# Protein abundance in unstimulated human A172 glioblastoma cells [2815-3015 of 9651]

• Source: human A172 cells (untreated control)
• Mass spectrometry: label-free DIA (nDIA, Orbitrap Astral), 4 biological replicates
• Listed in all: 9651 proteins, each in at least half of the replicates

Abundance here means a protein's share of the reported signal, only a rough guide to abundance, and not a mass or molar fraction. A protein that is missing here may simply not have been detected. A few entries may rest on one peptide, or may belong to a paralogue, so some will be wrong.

| rank | gene | protein | share (ppm) | found in |
| --- | --- | --- | --- | --- |
| 2815 | POFUT1 | GDP-fucose protein O-fucosyltransferase 1 | 49 | 4/4 |
| 2816 | DHX8 | ATP-dependent RNA helicase DHX8 | 49 | 4/4 |
| 2817 | CMTM3 | CKLF-like MARVEL transmembrane domain-containing protein 3 | 49 | 4/4 |
| 2818 | ASDURF | ASNSD1 upstream open reading frame protein | 49 | 4/4 |
| 2819 | MCEMP1 | Mast cell-expressed membrane protein 1 | 49 | 3/4 |
| 2820 | RABAC1 | Prenylated Rab acceptor protein 1 | 49 | 4/4 |
| 2821 | CTR9 | RNA polymerase-associated protein CTR9 homolog | 49 | 4/4 |
| 2822 | KIF4A | Chromosome-associated kinesin KIF4A | 49 | 4/4 |
| 2823 | AK6 | Adenylate kinase isoenzyme 6 | 49 | 4/4 |
| 2824 | NDUFAF3 | NADH dehydrogenase [ubiquinone] 1 alpha subcomplex assembly factor 3 | 49 | 4/4 |
| 2825 | PIGT | GPI-anchor transamidase component PIGT | 49 | 4/4 |
| 2826 | KDM1A | Lysine-specific histone demethylase 1A | 49 | 4/4 |
| 2827 | METTL3 | N(6)-adenosine-methyltransferase catalytic subunit METTL3 | 49 | 4/4 |
| 2828 | WDR12 | Ribosome biogenesis protein WDR12 | 49 | 4/4 |
| 2829 | DNAJC10 | DnaJ homolog subfamily C member 10 | 49 | 4/4 |
| 2830 | TMEM50A | Transmembrane protein 50A | 49 | 4/4 |
| 2831 | TBC1D13 | TBC1 domain family member 13 | 49 | 4/4 |
| 2832 | ITGB4 | Integrin beta-4 | 49 | 4/4 |
| 2833 | PIGS | GPI-anchor transamidase component PIGS | 49 | 4/4 |
| 2834 | TRAPPC4 | Trafficking protein particle complex subunit 4 | 49 | 4/4 |
| 2835 | GTF3C4 | General transcription factor 3C polypeptide 4 | 49 | 4/4 |
| 2836 | MRPS31 | Small ribosomal subunit protein mS31 | 49 | 4/4 |
| 2837 | TOMM7 | Mitochondrial import receptor subunit TOM7 homolog | 49 | 4/4 |
| 2838 | EHBP1L1 | EH domain-binding protein 1-like protein 1 | 49 | 4/4 |
| 2839 | VPS35L | VPS35 endosomal protein-sorting factor-like | 49 | 4/4 |
| 2840 | C8orf33 | UPF0488 protein C8orf33 | 48 | 4/4 |
| 2841 | DHFR | Dihydrofolate reductase | 48 | 4/4 |
| 2842 | GOLPH3L | Golgi phosphoprotein 3-like | 48 | 4/4 |
| 2843 | BMS1 | Ribosome biogenesis protein BMS1 homolog | 48 | 4/4 |
| 2844 | MRPL24 | Large ribosomal subunit protein uL24m | 48 | 4/4 |
| 2845 | SRC | Proto-oncogene tyrosine-protein kinase Src | 48 | 4/4 |
| 2846 | VPS18 | Vacuolar protein sorting-associated protein 18 homolog | 48 | 4/4 |
| 2847 | EXOSC10 | Exosome complex component 10 | 48 | 4/4 |
| 2848 | LEO1 | RNA polymerase-associated protein LEO1 | 48 | 4/4 |
| 2849 | PIH1D1 | PIH1 domain-containing protein 1 | 48 | 4/4 |
| 2850 | SHTN1 | Shootin-1 | 48 | 4/4 |
| 2851 | ITSN1 | Intersectin-1 | 48 | 4/4 |
| 2852 | GABARAPL1 | Gamma-aminobutyric acid receptor-associated protein-like 1 | 48 | 4/4 |
| 2853 | ERAP1 | Endoplasmic reticulum aminopeptidase 1 | 48 | 4/4 |
| 2854 | CCS | Copper chaperone for superoxide dismutase | 48 | 4/4 |
| 2855 | PXDN | Peroxidasin homolog | 48 | 4/4 |
| 2856 | HACD2 | Very-long-chain (3R)-3-hydroxyacyl-CoA dehydratase 2 | 48 | 4/4 |
| 2857 | NUP160 | Nuclear pore complex protein Nup160 | 48 | 4/4 |
| 2858 | MGAT2 | Alpha-1,6-mannosyl-glycoprotein 2-beta-N-acetylglucosaminyltransferase | 48 | 4/4 |
| 2859 | MVD | Diphosphomevalonate decarboxylase | 48 | 4/4 |
| 2860 | SMARCC2 | SWI/SNF complex subunit SMARCC2 | 48 | 4/4 |
| 2861 | DHX57 | Putative ATP-dependent RNA helicase DHX57 | 48 | 4/4 |
| 2862 | PBRM1 | Protein polybromo-1 | 48 | 4/4 |
| 2863 | PIK3C3 | Phosphatidylinositol 3-kinase catalytic subunit type 3 | 48 | 4/4 |
| 2864 | POLR2G | DNA-directed RNA polymerase II subunit RPB7 | 48 | 4/4 |
| 2865 | STK26 | Serine/threonine-protein kinase 26 | 48 | 4/4 |
| 2866 | SRA1 | Steroid receptor RNA activator 1 | 48 | 4/4 |
| 2867 | SLAIN2 | SLAIN motif-containing protein 2 | 48 | 4/4 |
| 2868 | ZNF638 | Zinc finger protein 638 | 48 | 4/4 |
| 2869 | GPNMB | Transmembrane glycoprotein NMB | 48 | 4/4 |
| 2870 | KNTC1 | Kinetochore-associated protein 1 | 48 | 4/4 |
| 2871 | ZCCHC8 | Zinc finger CCHC domain-containing protein 8 | 48 | 4/4 |
| 2872 | DDX49 | Probable ATP-dependent RNA helicase DDX49 | 48 | 4/4 |
| 2873 | NUDT9 | ADP-ribose pyrophosphatase, mitochondrial | 48 | 4/4 |
| 2874 | PUM3 | Pumilio homolog 3 | 48 | 4/4 |
| 2875 | KYAT3 | Kynurenine--oxoglutarate transaminase 3 | 48 | 4/4 |
| 2876 | PCK2 | Phosphoenolpyruvate carboxykinase [GTP], mitochondrial | 48 | 4/4 |
| 2877 | RAB4A | Ras-related protein Rab-4A | 48 | 4/4 |
| 2878 | SUN1 | SUN domain-containing protein 1 | 48 | 4/4 |
| 2879 | CSRP2 | Cysteine and glycine-rich protein 2 | 48 | 4/4 |
| 2880 | PRIM1 | DNA primase small subunit | 47 | 4/4 |
| 2881 | MAPRE2 | Microtubule-associated protein RP/EB family member 2 | 47 | 4/4 |
| 2882 | UBE2C | Ubiquitin-conjugating enzyme E2 C | 47 | 4/4 |
| 2883 | ABHD11 | sn-1-specific diacylglycerol lipase ABHD11 | 47 | 4/4 |
| 2884 | RUFY2 | RUN and FYVE domain-containing protein 2 | 47 | 4/4 |
| 2885 | PDHX | Pyruvate dehydrogenase protein X component, mitochondrial | 47 | 4/4 |
| 2886 | VPS13C | Intermembrane lipid transfer protein VPS13C | 47 | 4/4 |
| 2887 | PUDP | Pseudouridine-5'-phosphatase | 47 | 4/4 |
| 2888 | CIT | Citron Rho-interacting kinase | 47 | 4/4 |
| 2889 | NDUFA11 | NADH dehydrogenase [ubiquinone] 1 alpha subcomplex subunit 11 | 47 | 4/4 |
| 2890 | DNAJC11 | DnaJ homolog subfamily C member 11 | 47 | 4/4 |
| 2891 | DSP | Desmoplakin | 47 | 4/4 |
| 2892 | KPNA4 | Importin subunit alpha-3 | 47 | 4/4 |
| 2893 | CYP51A1 | Lanosterol 14-alpha demethylase | 47 | 4/4 |
| 2894 | ALAD | Delta-aminolevulinic acid dehydratase | 47 | 4/4 |
| 2895 | POLR2I | DNA-directed RNA polymerase II subunit RPB9 | 47 | 4/4 |
| 2896 | CDC23 | Cell division cycle protein 23 homolog | 47 | 4/4 |
| 2897 | PAIP2 | Polyadenylate-binding protein-interacting protein 2 | 47 | 4/4 |
| 2898 | CSTF1 | Cleavage stimulation factor subunit 1 | 47 | 4/4 |
| 2899 | DNAJC13 | DnaJ homolog subfamily C member 13 | 47 | 4/4 |
| 2900 | SEL1L | Protein sel-1 homolog 1 | 47 | 4/4 |
| 2901 | SDSL | Serine dehydratase-like | 47 | 4/4 |
| 2902 | NFIA | Nuclear factor 1 A-type | 47 | 4/4 |
| 2903 | DNMBP | Dynamin-binding protein | 47 | 4/4 |
| 2904 | GNL2 | Nucleolar GTP-binding protein 2 | 47 | 4/4 |
| 2905 | GSK3A | Glycogen synthase kinase-3 alpha | 47 | 4/4 |
| 2906 | POLR1G | DNA-directed RNA polymerase I subunit RPA34 | 47 | 4/4 |
| 2907 | MMTAG2 | Multiple myeloma tumor-associated protein 2 | 47 | 4/4 |
| 2908 | ITGAE | Integrin alpha-E | 47 | 4/4 |
| 2909 | OPTN | Optineurin | 47 | 4/4 |
| 2910 | HMCES | Abasic site processing protein HMCES | 47 | 4/4 |
| 2911 | APOL2 | Apolipoprotein L2 | 47 | 4/4 |
| 2912 | GOLGB1 | Golgin subfamily B member 1 | 47 | 4/4 |
| 2913 | CCN1 | CCN family member 1 | 47 | 4/4 |
| 2914 | TMED5 | Transmembrane emp24 domain-containing protein 5 | 47 | 4/4 |
| 2915 | SLF1 | SMC5-SMC6 complex localization factor protein 1 | 47 | 4/4 |
| 2916 | TBC1D2 | TBC1 domain family member 2A | 47 | 4/4 |
| 2917 | LEMD3 | Inner nuclear membrane protein Man1 | 47 | 4/4 |
| 2918 | FMR1 | Fragile X messenger ribonucleoprotein 1 | 47 | 4/4 |
| 2919 | TRADD | Tumor necrosis factor receptor type 1-associated DEATH domain protein | 47 | 4/4 |
| 2920 | RIOX2 | Ribosomal oxygenase 2 | 47 | 4/4 |
| 2921 | LMF2 | Lipase maturation factor 2 | 47 | 4/4 |
| 2922 | LSM7 | U6 snRNA-associated Sm-like protein LSm7 | 47 | 4/4 |
| 2923 | EMC7 | Endoplasmic reticulum membrane protein complex subunit 7 | 47 | 4/4 |
| 2924 | CD46 | Membrane cofactor protein | 47 | 4/4 |
| 2925 | HELLS | Lymphoid-specific helicase | 47 | 4/4 |
| 2926 | EBP | 3-beta-hydroxysteroid-Delta(8),Delta(7)-isomerase | 47 | 4/4 |
| 2927 | COX19 | Cytochrome c oxidase assembly protein COX19 | 46 | 4/4 |
| 2928 | SKIC3 | Superkiller complex protein 3 | 46 | 4/4 |
| 2929 | AGTRAP | Type-1 angiotensin II receptor-associated protein | 46 | 4/4 |
| 2930 | PDCD4 | Programmed cell death protein 4 | 46 | 4/4 |
| 2931 | BRD4 | Bromodomain-containing protein 4 | 46 | 4/4 |
| 2932 | RACGAP1 | Rac GTPase-activating protein 1 | 46 | 4/4 |
| 2933 | HCFC2 | Host cell factor 2 | 46 | 4/4 |
| 2934 | WASHC2A | WASH complex subunit 2A | 46 | 4/4 |
| 2935 | CWC22 | Pre-mRNA-splicing factor CWC22 homolog | 46 | 4/4 |
| 2936 | RIPK1 | Receptor-interacting serine/threonine-protein kinase 1 | 46 | 4/4 |
| 2937 | MINPP1 | Multiple inositol polyphosphate phosphatase 1 | 46 | 4/4 |
| 2938 | CEBPZ | CCAAT/enhancer-binding protein zeta | 46 | 4/4 |
| 2939 | MAN2C1 | Alpha-mannosidase 2C1 | 46 | 4/4 |
| 2940 | NUMB | Protein numb homolog | 46 | 4/4 |
| 2941 | UBE3C | Ubiquitin-protein ligase E3C | 46 | 4/4 |
| 2942 | CHUK | Inhibitor of nuclear factor kappa-B kinase subunit alpha | 46 | 4/4 |
| 2943 | PATL1 | Protein PAT1 homolog 1 | 46 | 4/4 |
| 2944 | MAGOH | Protein mago nashi homolog | 46 | 4/4 |
| 2945 | TBCC | Tubulin-specific chaperone C | 46 | 4/4 |
| 2946 | MRPL16 | Large ribosomal subunit protein uL16m | 46 | 4/4 |
| 2947 | TBC1D15 | TBC1 domain family member 15 | 46 | 4/4 |
| 2948 | PKN2 | Serine/threonine-protein kinase N2 | 46 | 4/4 |
| 2949 | FAM114A1 | Protein NOXP20 | 46 | 4/4 |
| 2950 | HDAC6 | Protein deacetylase HDAC6 | 46 | 4/4 |
| 2951 | AKR7L | Aflatoxin B1 aldehyde reductase member 4 | 46 | 4/4 |
| 2952 | GCDH | Glutaryl-CoA dehydrogenase, mitochondrial | 46 | 4/4 |
| 2953 | ARMC1 | Armadillo repeat-containing protein 1 | 46 | 4/4 |
| 2954 | FNTA | Protein farnesyltransferase/geranylgeranyltransferase type-1 subunit alpha | 46 | 4/4 |
| 2955 | EXOSC2 | Exosome complex component RRP4 | 46 | 4/4 |
| 2956 | GIPC3 | PDZ domain-containing protein GIPC3 | 46 | 4/4 |
| 2957 | TRAPPC2L | Trafficking protein particle complex subunit 2-like protein | 46 | 4/4 |
| 2958 | KDM3B | Lysine-specific demethylase 3B | 46 | 4/4 |
| 2959 | SPC25 | Kinetochore protein Spc25 | 46 | 4/4 |
| 2960 | CPSF2 | Cleavage and polyadenylation specificity factor subunit 2 | 46 | 4/4 |
| 2961 | PTP4A2 | Protein tyrosine phosphatase type IVA 2 | 46 | 4/4 |
| 2962 | HIF1AN | Hypoxia-inducible factor 1-alpha inhibitor | 46 | 4/4 |
| 2963 | UBL4A | Ubiquitin-like protein 4A | 46 | 4/4 |
| 2964 | STK10 | Serine/threonine-protein kinase 10 | 46 | 4/4 |
| 2965 | ZC3H7B | Zinc finger CCCH domain-containing protein 7B | 46 | 4/4 |
| 2966 | AVL9 | Late secretory pathway protein AVL9 homolog | 46 | 4/4 |
| 2967 | STAG2 | Cohesin subunit SA-2 | 46 | 4/4 |
| 2968 | TRMT1L | tRNA (guanine(27)-N(2))-dimethyltransferase | 46 | 4/4 |
| 2969 | VPS37A | Vacuolar protein sorting-associated protein 37A | 46 | 4/4 |
| 2970 | RPRD1A | Regulation of nuclear pre-mRNA domain-containing protein 1A | 46 | 4/4 |
| 2971 | RPRD2 | Regulation of nuclear pre-mRNA domain-containing protein 2 | 45 | 4/4 |
| 2972 | TRIO | Triple functional domain protein | 45 | 4/4 |
| 2973 | STRN | Striatin | 45 | 4/4 |
| 2974 | SIPA1L3 | Signal-induced proliferation-associated 1-like protein 3 | 45 | 4/4 |
| 2975 | KANK2 | KN motif and ankyrin repeat domain-containing protein 2 | 45 | 4/4 |
| 2976 | PIK3R4 | Phosphoinositide 3-kinase regulatory subunit 4 | 45 | 4/4 |
| 2977 | MRPL23 | Large ribosomal subunit protein uL23m | 45 | 4/4 |
| 2978 | TBC1D17 | TBC1 domain family member 17 | 45 | 4/4 |
| 2979 | TRIQK | Triple QxxK/R motif-containing protein | 45 | 4/4 |
| 2980 | PAK1IP1 | p21-activated protein kinase-interacting protein 1 | 45 | 4/4 |
| 2981 | EGLN1 | Egl nine homolog 1 | 45 | 4/4 |
| 2982 | ANK2 | Ankyrin-2 | 45 | 4/4 |
| 2983 | RNF40 | E3 ubiquitin-protein ligase BRE1B | 45 | 4/4 |
| 2984 | PHLDB1 | Pleckstrin homology-like domain family B member 1 | 45 | 4/4 |
| 2985 | TOE1 | Target of EGR1 protein 1 | 45 | 4/4 |
| 2986 | GMPPA | Mannose-1-phosphate guanylyltransferase regulatory subunit alpha | 45 | 4/4 |
| 2987 | PDPR | Pyruvate dehydrogenase phosphatase regulatory subunit, mitochondrial | 45 | 4/4 |
| 2988 | BDH2 | Dehydrogenase/reductase SDR family member 6 | 45 | 4/4 |
| 2989 | CRYZL1 | Quinone oxidoreductase-like protein 1 | 45 | 4/4 |
| 2990 | PRKRA | Interferon-inducible double-stranded RNA-dependent protein kinase activator A | 45 | 4/4 |
| 2991 | TACC1 | Transforming acidic coiled-coil-containing protein 1 | 45 | 4/4 |
| 2992 | HLTF | Helicase-like transcription factor | 45 | 4/4 |
| 2993 | UBXN6 | UBX domain-containing protein 6 | 45 | 4/4 |
| 2994 | IKBKG | NF-kappa-B essential modulator | 45 | 4/4 |
| 2995 | FHL1 | Four and a half LIM domains protein 1 | 45 | 4/4 |
| 2996 | SSNA1 | Microtubule nucleation factor SSNA1 | 45 | 4/4 |
| 2997 | NIFK | MKI67 FHA domain-interacting nucleolar phosphoprotein | 45 | 4/4 |
| 2998 | RGPD4 | RanBP2-like and GRIP domain-containing protein 4 | 45 | 4/4 |
| 2999 | CNPY4 | Protein canopy homolog 4 | 45 | 4/4 |
| 3000 | CC2D1A | Coiled-coil and C2 domain-containing protein 1A | 45 | 4/4 |
| 3001 | OSGEP | tRNA N6-adenosine threonylcarbamoyltransferase | 45 | 4/4 |
| 3002 | HSDL2 | Hydroxysteroid dehydrogenase-like protein 2 | 45 | 4/4 |
| 3003 | NDUFA6 | NADH dehydrogenase [ubiquinone] 1 alpha subcomplex subunit 6 | 45 | 4/4 |
| 3004 | C11orf54 | Ester hydrolase C11orf54 | 45 | 4/4 |
| 3005 | RIDA | 2-iminobutanoate/2-iminopropanoate deaminase | 45 | 4/4 |
| 3006 | KIF1C | Kinesin-like protein KIF1C | 45 | 4/4 |
| 3007 | THEM6 | Protein THEM6 | 45 | 4/4 |
| 3008 | PTPN14 | Tyrosine-protein phosphatase non-receptor type 14 | 45 | 4/4 |
| 3009 | ANO10 | Anoctamin-10 | 45 | 4/4 |
| 3010 | DDX41 | Probable ATP-dependent RNA helicase DDX41 | 45 | 4/4 |
| 3011 | TAP1 | Antigen peptide transporter 1 | 45 | 4/4 |
| 3012 | EIF2B5 | Translation initiation factor eIF2B subunit epsilon | 44 | 4/4 |
| 3013 | HS1BP3 | HCLS1-binding protein 3 | 44 | 4/4 |
| 3014 | SLC25A20 | Mitochondrial carnitine/acylcarnitine carrier protein | 44 | 4/4 |
| 3015 | MOSPD2 | Motile sperm domain-containing protein 2 | 44 | 4/4 |